**Tyrosine phosphorylation in human TMD8 lymphoma cells after 2 h of selective CSK inhibition with 3-IB-PP1**

TMD8, a human activated B-cell-like diffuse large B-cell lymphoma line, was engineered to express CSK carrying a T266G gatekeeper mutation. The mutation enlarges the ATP pocket so that the bulky analogue 3-IB-PP1 inhibits this kinase selectively. CSK normally keeps Src-family kinases such as LYN and HCK switched off by phosphorylating a tyrosine in their C-terminal tail. Cells were treated with 1 µM 3-IB-PP1 for 2 h or with DMSO, and tyrosine-phosphorylated peptides were enriched with an anti-phosphotyrosine antibody.

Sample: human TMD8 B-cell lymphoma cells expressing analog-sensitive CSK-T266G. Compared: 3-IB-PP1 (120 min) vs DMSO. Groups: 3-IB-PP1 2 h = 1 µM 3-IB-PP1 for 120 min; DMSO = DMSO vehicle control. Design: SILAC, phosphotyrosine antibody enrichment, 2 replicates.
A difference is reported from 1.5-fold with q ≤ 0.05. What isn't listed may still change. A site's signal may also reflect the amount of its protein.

Of 595 tyrosine phosphorylation sites tested, 73 were higher and 107 lower in “3-IB-PP1 2 h” than in “DMSO”.

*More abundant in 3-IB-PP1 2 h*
- PSTPIP2 Y267, Proline-serine-threonine phosphatase-interacting protein 2 [Q9H939]  25-fold
- MAP4K5 Y31, Mitogen-activated protein kinase kinase kinase kinase 5 [Q9Y4K4]  18-fold
- TJP2 Y1118, Tight junction protein 2 [Q9UDY2]  13-fold
- PI4KA Y1154, Phosphatidylinositol 4-kinase alpha [P42356]  12-fold
- SLAMF6 Y274, SLAM family member 6 [Q96DU3]  8.7-fold
- SIT1 Y95, Signaling threshold-regulating transmembrane adapter 1 [Q9Y3P8]  7.5-fold
- DOK3 Y381, Docking protein 3 [Q7L591]  7.1-fold
- DOK3 Y432, Docking protein 3 [Q7L591]  6.6-fold
- DOK1 Y449, Docking protein 1 [Q99704]  6.4-fold
- DOK1 Y337, Docking protein 1 [Q99704]  5.7-fold
- DOK3 Y208, Docking protein 3 [Q7L591]  5-fold
- DOK1 Y296, Docking protein 1 [Q99704]  4.8-fold
- DOK1 Y315, Docking protein 1 [Q99704]  4.6-fold
- INPP5D Y796, Phosphatidylinositol 3,4,5-trisphosphate 5-phosphatase 1 [Q92835]  4.2-fold
- DOK1 Y409, Docking protein 1 [Q99704]  3.9-fold
- PTPN18 Y389, Tyrosine-protein phosphatase non-receptor type 18 [Q99952]  3.8-fold
- PEAK1 Y635, Inactive tyrosine-protein kinase PEAK1 [Q9H792]  3.6-fold
- HGS Y216, Hepatocyte growth factor-regulated tyrosine kinase substrate [O14964]  3.4-fold
- SIT1 Y148, Signaling threshold-regulating transmembrane adapter 1 [Q9Y3P8]  3.3-fold
- LYN Y460, Tyrosine-protein kinase Lyn [P07948]  3.3-fold
- SDCBP Y50, Syntenin-1 [O00560]  3.2-fold
- CSK Y18, Tyrosine-protein kinase CSK [P41240]  3.2-fold
- HGS Y286, Hepatocyte growth factor-regulated tyrosine kinase substrate [O14964]  3.1-fold
- DOK1 Y398, Docking protein 1 [Q99704]  3.1-fold
- DOK1 Y377, Docking protein 1 [Q99704]  3.1-fold
- RPL3 Y323, Large ribosomal subunit protein uL3 [P39023]  3.1-fold
- CBL Y141, E3 ubiquitin-protein ligase CBL [P22681]  3-fold
- INPP5D Y915, Phosphatidylinositol 3,4,5-trisphosphate 5-phosphatase 1 [Q92835]  3-fold
- DOK1 Y362, Docking protein 1 [Q99704]  3-fold
- SHC1 Y427, SHC-transforming protein 1 [P29353]  3-fold
- DOK3 Y398, Docking protein 3 [Q7L591]  2.9-fold
- RASA1 Y460, Ras GTPase-activating protein 1 [P20936]  2.8-fold
- CD22 Y842, B-cell receptor CD22 [P20273]  2.7-fold
- DOK1 Y341, Docking protein 1 [Q99704]  2.6-fold
- CSK Y184, Tyrosine-protein kinase CSK [P41240]  2.6-fold
- FCRL2 Y502, Fc receptor-like protein 2 [Q96LA5]  2.5-fold
- TRAF4 Y166, TNF receptor-associated factor 4 [Q9BUZ4]  2.5-fold
- SDCBP Y46, Syntenin-1 [O00560]  2.5-fold
- LILRB1 Y533, Leukocyte immunoglobulin-like receptor subfamily B member 1 [Q8NHL6]  2.4-fold
- SLAMF1 Y281, Signaling lymphocytic activation molecule [Q13291]  2.4-fold
- RPL13A Y71, Large ribosomal subunit protein uL13 [P40429]  2.4-fold
- SIT1 Y90, Signaling threshold-regulating transmembrane adapter 1 [Q9Y3P8]  2.4-fold
- CSK Y97, Tyrosine-protein kinase CSK [P41240]  2.3-fold
- ITSN2 Y553, Intersectin-2 [Q9NZM3]  2.3-fold
- SLAMF6 Y285, SLAM family member 6 [Q96DU3]  2.3-fold
- LIME1 Y167, Lck-interacting transmembrane adapter 1 [Q9H400]  2.2-fold
- PTPN6 Y64, Tyrosine-protein phosphatase non-receptor type 6 [P29350]  2.2-fold
- HGS Y334, Hepatocyte growth factor-regulated tyrosine kinase substrate [O14964]  2.1-fold
- TEC Y519, Tyrosine-protein kinase Tec [P42680]  2.1-fold
- OFD1 Y916, Centriole and centriolar satellite protein OFD1 [O75665]  2.1-fold
- RPL21 Y65, Large ribosomal subunit protein eL21 [P46778]  2-fold
- PRAG1 Y197, Inactive tyrosine-protein kinase PRAG1 [Q86YV5]  2-fold
- SLAMF6 Y309, SLAM family member 6 [Q96DU3]  2-fold
- CRKL Y251, Crk-like protein [P46109]  2-fold
- SDCBP Y56, Syntenin-1 [O00560]  1.9-fold
- GDI2 Y203, Rab GDP dissociation inhibitor beta [P50395]  1.9-fold
- SH2D2A Y216, SH2 domain-containing protein 2A [Q9NP31]  1.8-fold
- FCRL5 Y954, Fc receptor-like protein 5 [Q96RD9]  1.8-fold
- ARAP2 Y473, Arf-GAP with Rho-GAP domain, ANK repeat and PH domain-containing protein 2 [Q8WZ64]  1.8-fold
- STAM2 Y192, Signal transducing adapter molecule 2 [O75886]  1.8-fold
- CEP89 Y157, Centrosomal protein of 89 kDa [Q96ST8]  1.8-fold
- MYH9 Y754, Myosin-9 [P35579]  1.7-fold
- CD84 Y341, SLAM family member 5 [Q9UIB8]  1.7-fold
- LIME1 Y200, Lck-interacting transmembrane adapter 1 [Q9H400]  1.7-fold
- TPRA1 Y312, Transmembrane protein adipocyte-associated 1 [Q86W33]  1.7-fold
- PRRC2B Y1141, Protein PRRC2B [Q5JSZ5]  1.6-fold
- INPP5D Y1022, Phosphatidylinositol 3,4,5-trisphosphate 5-phosphatase 1 [Q92835]  1.6-fold
- PTPN6 Y276, Tyrosine-protein phosphatase non-receptor type 6 [P29350]  1.6-fold
- SLAMF7 Y304, SLAM family member 7 [Q9NQ25]  1.6-fold
- PTPN6 Y214, Tyrosine-protein phosphatase non-receptor type 6 [P29350]  1.5-fold
- LIME1 Y254, Lck-interacting transmembrane adapter 1 [Q9H400]  1.5-fold
- TARS1 Y298, Threonine--tRNA ligase 1, cytoplasmic [P26639]  1.5-fold
- FCRL5 Y924, Fc receptor-like protein 5 [Q96RD9]  1.5-fold

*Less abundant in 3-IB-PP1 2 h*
- TOP1/TOP1MT Y723, DNA topoisomerase 1 [P11387]  5.8-fold
- LYN Y508, Tyrosine-protein kinase Lyn [P07948]  4.2-fold
- HCK Y522, Tyrosine-protein kinase HCK [P08631]  3.4-fold
- IQGAP1 Y855, Ras GTPase-activating-like protein IQGAP1 [P46940]  3.4-fold
- PTK2B Y579, Protein-tyrosine kinase 2-beta [Q14289]  3.3-fold
- SRC Y530, Proto-oncogene tyrosine-protein kinase Src [P12931]  3-fold
- ANKRD26 Y296, Ankyrin repeat domain-containing protein 26 [Q9UPS8]  3-fold
- ABCF1 Y416, ATP-binding cassette sub-family F member 1 [Q8NE71]  2.7-fold
- DOCK11 Y1223, Dedicator of cytokinesis protein 11 [Q5JSL3]  2.7-fold
- DYNC1H1 Y3379, Cytoplasmic dynein 1 heavy chain 1 [Q14204]  2.6-fold
- NEDD9 Y166, Enhancer of filamentation 1 [Q14511]  2.6-fold
- PLCG2 Y753, 1-phosphatidylinositol 4,5-bisphosphate phosphodiesterase gamma-2 [P16885]  2.6-fold
- TPM4 Y126, Tropomyosin alpha-4 chain [P67936]  2.5-fold
- ABL1 Y393, Tyrosine-protein kinase ABL1 [P00519]  2.5-fold
- TENT4A Y589, Terminal nucleotidyltransferase 4A [Q5XG87]  2.5-fold
- SPTBN1 Y1680, Spectrin beta chain, non-erythrocytic 1 [Q01082]  2.5-fold
- ACTN4 Y212, Alpha-actinin-4 [O43707]  2.5-fold
- FER Y714, Tyrosine-protein kinase Fer [P16591]  2.3-fold
- CFL1 Y68, Cofilin-1 [P23528]  2.3-fold
- TLN1 Y1116, Talin-1 [Q9Y490]  2.3-fold
- FKBP4 Y411, Peptidyl-prolyl cis-trans isomerase FKBP4 [Q02790]  2.3-fold
- CCDC88A Y1799, Girdin [Q3V6T2]  2.3-fold
- PRKCD Y313, Protein kinase C delta type [Q05655]  2.2-fold
- ATP2B1 Y1129, Plasma membrane calcium-transporting ATPase 1 [P20020]  2.2-fold
- MTMR10 Y708, Myotubularin-related protein 10 [Q9NXD2]  2.2-fold
- EEF2 Y760, Elongation factor 2 [P13639]  2.2-fold
- SH2D3C Y183, SH2 domain-containing protein 3C [Q8N5H7]  2.2-fold
- ARHGAP35 Y1087, Rho GTPase-activating protein 35 [Q9NRY4]  2.2-fold
- BTK Y551, Tyrosine-protein kinase BTK [Q06187]  2.2-fold
- BCAR1 Y387, Breast cancer anti-estrogen resistance protein 1 [P56945]  2.2-fold
- FGD4 Y36, FYVE, RhoGEF and PH domain-containing protein 4 [Q96M96]  2.2-fold
- TAMALIN Y237, Protein TAMALIN [Q7Z6J2]  2.1-fold
- PLIN3 Y95, Perilipin-3 [O60664]  2-fold
- PTPRE Y696, Receptor-type tyrosine-protein phosphatase epsilon [P23469]  2-fold
- ANXA2 Y24, Annexin A2 [P07355]  2-fold
- MOB1A Y26, MOB kinase activator 1A [Q9H8S9]  2-fold
- LYN Y32, Tyrosine-protein kinase Lyn [P07948]  2-fold
- IQGAP1 Y172, Ras GTPase-activating-like protein IQGAP1 [P46940]  2-fold
- ERI1 Y66, 3'-5' exoribonuclease 1 [Q8IV48]  2-fold
- PIK3AP1 Y419, Phosphoinositide 3-kinase adapter protein 1 [Q6ZUJ8]  2-fold
- CD37 Y274, Leukocyte antigen CD37 [P11049]  2-fold
- SYK Y526, Tyrosine-protein kinase SYK [P43405]  2-fold
- GPSM3 Y108, G-protein-signaling modulator 3 [Q9Y4H4]  1.9-fold
- PTK2B Y580, Protein-tyrosine kinase 2-beta [Q14289]  1.9-fold
- PALS1 Y243, Protein PALS1 [Q8N3R9]  1.9-fold
- UVRAG Y681, UV radiation resistance-associated gene protein [Q9P2Y5]  1.9-fold
- PLEKHG1 Y1042, Pleckstrin homology domain-containing family G member 1 [Q9ULL1]  1.9-fold
- BCAR1 Y249, Breast cancer anti-estrogen resistance protein 1 [P56945]  1.9-fold
- NEDD9 Y317, Enhancer of filamentation 1 [Q14511]  1.8-fold
- ANXA2 Y30, Annexin A2 [P07355]  1.8-fold
- PIK3AP1 Y594, Phosphoinositide 3-kinase adapter protein 1 [Q6ZUJ8]  1.8-fold
- PPP1CB Y306, Serine/threonine-protein phosphatase PP1-beta catalytic subunit [P62140]  1.8-fold
- NEDD9 Y214, Enhancer of filamentation 1 [Q14511]  1.8-fold
- BUB1B Y404, Mitotic checkpoint serine/threonine-protein kinase BUB1 beta [O60566]  1.8-fold
- BCAR1 Y128, Breast cancer anti-estrogen resistance protein 1 [P56945]  1.8-fold
- MYO1E Y7, Unconventional myosin-Ie [Q12965]  1.8-fold
- SASH3 Y189, SAM and SH3 domain-containing protein 3 [O75995]  1.8-fold
- HYCC1 Y493, Hyccin [Q9BYI3]  1.8-fold
- HSPA8 Y15, Heat shock cognate 71 kDa protein [P11142]  1.8-fold
- LYN Y265, Tyrosine-protein kinase Lyn [P07948]  1.8-fold
- PIK3AP1 Y694, Phosphoinositide 3-kinase adapter protein 1 [Q6ZUJ8]  1.8-fold
- FES Y713, Tyrosine-protein kinase Fes/Fps [P07332]  1.8-fold
- SHROOM2 Y1105, Protein Shroom2 [Q13796]  1.8-fold
- AHNAK Y964, Neuroblast differentiation-associated protein AHNAK [Q09666]  1.8-fold
- HSP90AB1 Y596, Heat shock protein HSP 90-beta [P08238]  1.7-fold
- ETFB Y192, Electron transfer flavoprotein subunit beta [P38117]  1.7-fold
- TBCB Y98, Tubulin-folding cofactor B [Q99426]  1.7-fold
- EHBP1 Y585, EH domain-binding protein 1 [Q8NDI1]  1.7-fold
- ARHGAP12 Y243, Rho GTPase-activating protein 12 [Q8IWW6]  1.7-fold
- PPP1CA Y306, Serine/threonine-protein phosphatase PP1-alpha catalytic subunit [P62136]  1.7-fold
- CNN2 Y231, Calponin-2 [Q99439]  1.7-fold
- TMEM192 Y213, Transmembrane protein 192 [Q8IY95]  1.7-fold
- DDX3X Y104, ATP-dependent RNA helicase DDX3X [O00571]  1.7-fold
- SYK Y352, Tyrosine-protein kinase SYK [P43405]  1.7-fold
- ACTR10 Y4, Actin-related protein 10 [Q9NZ32]  1.6-fold
- HSP90AA1/HSP90AB1/HSP90AB2P Y284, Heat shock protein HSP 90-alpha [P07900]  1.6-fold
- CAPNS1 Y87, Calpain small subunit 1 [P04632]  1.6-fold
- ARHGAP35 Y1105, Rho GTPase-activating protein 35 [Q9NRY4]  1.6-fold
- NEDD9 Y92, Enhancer of filamentation 1 [Q14511]  1.6-fold
- ERBIN Y1104, Erbin [Q96RT1]  1.6-fold
- BLK Y389, Tyrosine-protein kinase Blk [P51451]  1.6-fold
- FLNB Y2502, Filamin-B [O75369]  1.6-fold
- SH3GLB2 Y77, Endophilin-B2 [Q9NR46]  1.6-fold
- LAT2 Y118, Linker for activation of T-cells family member 2 [Q9GZY6]  1.6-fold
- SYK Y131, Tyrosine-protein kinase SYK [P43405]  1.6-fold
- PTPN6 Y536, Tyrosine-protein phosphatase non-receptor type 6 [P29350]  1.6-fold
- DCTN2 Y313, Dynactin subunit 2 [Q13561]  1.6-fold
- FERMT3 Y504, Fermitin family homolog 3 [Q86UX7]  1.6-fold
- NUP62 Y422, Nuclear pore glycoprotein p62 [P37198]  1.6-fold
- ATXN2L Y349, Ataxin-2-like protein [Q8WWM7]  1.6-fold
- FNBP1L Y291, Formin-binding protein 1-like [Q5T0N5]  1.6-fold
- RABGAP1L Y455, Rab GTPase-activating protein 1-like [Q5R372]  1.6-fold
- ERBIN Y884, Erbin [Q96RT1]  1.6-fold
- MYH9 Y11, Myosin-9 [P35579]  1.6-fold
- LYN/HCK Y397, Tyrosine-protein kinase Lyn [P07948]  1.6-fold
- ABI1 Y198, Abl interactor 1 [Q8IZP0]  1.6-fold
- UBA1 Y55, Ubiquitin-like modifier-activating enzyme 1 [P22314]  1.6-fold
- CBLB Y889, E3 ubiquitin-protein ligase CBL-B [Q13191]  1.6-fold
- LDHA Y10, L-lactate dehydrogenase A chain [P00338]  1.5-fold
- TAGLN2 Y8, Transgelin-2 [P37802]  1.5-fold
- NEDD9 Y345, Enhancer of filamentation 1 [Q14511]  1.5-fold
- FAM120A Y431, Constitutive coactivator of PPAR-gamma-like protein 1 [Q9NZB2]  1.5-fold
- POLR2B Y845, DNA-directed RNA polymerase II subunit RPB2 [P30876]  1.5-fold
- PDLIM1 Y197, PDZ and LIM domain protein 1 [O00151]  1.5-fold
- SMG9 Y147, Nonsense-mediated mRNA decay factor SMG9 [Q9H0W8]  1.5-fold
- MAPK14 Y182, Mitogen-activated protein kinase 14 [Q16539]  1.5-fold
- SH3GLB1 Y80, Endophilin-B1 [Q9Y371]  1.5-fold

The inhibitory C-terminal tyrosines of LYN (Y508), HCK (Y522) and SRC (Y530) all fall, which is the expected direct result of blocking CSK. Many sites on the inhibitory adaptors DOK1 and DOK3 and on the phosphatase SHIP1 (INPP5D) rise, consistent with stronger Src-family kinase activity. By contrast, BTK Y551 and PLCG2 Y753, both downstream of the B-cell receptor, are lower.